TUFM Elongation factor Tu in Canis lupus

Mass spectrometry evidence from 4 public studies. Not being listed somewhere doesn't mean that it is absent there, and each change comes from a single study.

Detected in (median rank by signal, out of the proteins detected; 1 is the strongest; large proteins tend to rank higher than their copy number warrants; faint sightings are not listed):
  mammary tumor  #190 of 2000 (1 study)
  SI-6 cells (Canis lupus familiaris with Influenza A virus)  #160 of 1300 (1 study)
  MDCK cells (Canis lupus familiaris with Influenza A virus)  #160 of 1300 (1 study)
  endothelial colony-forming cells  #790 of 7200 (1 study)

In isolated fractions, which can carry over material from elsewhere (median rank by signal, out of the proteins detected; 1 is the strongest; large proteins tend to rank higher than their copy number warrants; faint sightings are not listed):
  distal colon, mucus  #250 of 3600 (1 study)
  proximal colon, mucus  #270 of 3200 (1 study)
  cecum, mucus  #300 of 2700 (1 study)
  duodenum, mucus  #340 of 3300 (1 study)
  jejunum, mucus  #350 of 3500 (1 study)
  ileum, mucus  #380 of 3100 (1 study)